## FKBP2 (peptidylprolyl isomerase) in Macaca mulatta

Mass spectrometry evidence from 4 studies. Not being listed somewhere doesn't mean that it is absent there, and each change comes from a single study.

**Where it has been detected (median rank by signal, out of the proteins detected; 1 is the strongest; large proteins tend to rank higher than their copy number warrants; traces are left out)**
pancreas [no. 120 of 5300 (1 study)]
pituitary gland [no. 330 of 7200 (1 study)]
thyroid gland [no. 310 of 5000 (1 study)]
adrenal gland [no. 420 of 7100 (1 study)]
duodenum [no. 470 of 5900 (1 study)]
stomach [no. 600 of 6600 (1 study)]
fallopian tube [no. 670 of 6400 (1 study)]
uterus [no. 590 of 4800 (1 study)]
thymus [no. 710 of 6800 (1 study)]
skin of back [no. 640 of 5300 (1 study)]
cecum [no. 760 of 6500 (1 study)]
supramarginal gyrus [no. 760 of 6200 (1 study)]
liver [no. 680 of 4900 (1 study)]
hypothalamus [no. 770 of 6100 (1 study)]
ileocecum [no. 750 of 5300 (1 study)]
superior temporal gyrus [no. 800 of 6000 (1 study)]
carotid artery [no. 740 of 4500 (1 study)]
ovary [no. 740 of 4400 (1 study)]
spleen [no. 900 of 6400 (1 study)]
hippocampus [no. 910 of 5800 (1 study)]
kidney [no. 930 of 5900 (1 study)]
femoral artery [no. 740 of 3500 (1 study)]
primary visual cortex [no. 440 of 1200 (1 study)]
frontal pole [no. 980 of 6000 (1 study)]
facial skin [no. 800 of 3400 (1 study)]
aortic arch [no. 960 of 4800 (1 study)]
entorhinal cortex [no. 540 of 1300 (1 study)]
heart [no. 890 of 3300 (1 study)]
femoral vein [no. 910 of 3300 (1 study)]
skeletal muscle [no. 900 of 2000 (1 study)]
dorsolateral prefrontal cortex [no. 700 of 1100 (1 study)]
seminal plasma [no. 870 of 1600 (1 study)]
lung [no. 2000 of 6200 (1 study)]

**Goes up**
albumin-depleted amniotic fluid from pregnant rhesus macaques; gestation day 135 vs day 85: 1.7x (n=7)
albumin-depleted amniotic fluid from pregnant rhesus macaques; gestation day 135 vs day 110: 1.5x (n=7)